== Fjoh_3108 – T9SS type A sorting domain-containing protein in Flavobacterium johnsoniae [A5FF99] ==

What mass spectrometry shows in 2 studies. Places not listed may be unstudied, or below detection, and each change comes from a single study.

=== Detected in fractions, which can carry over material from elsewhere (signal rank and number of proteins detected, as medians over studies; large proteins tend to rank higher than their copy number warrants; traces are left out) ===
cultured cells, culture medium — rank 8 of 1200 (1 study)
cultured cells, soluble fraction — rank 440 of 2400 (1 study)
cultured cells, membranes — rank 400 of 1700 (2 studies, 400 to 410)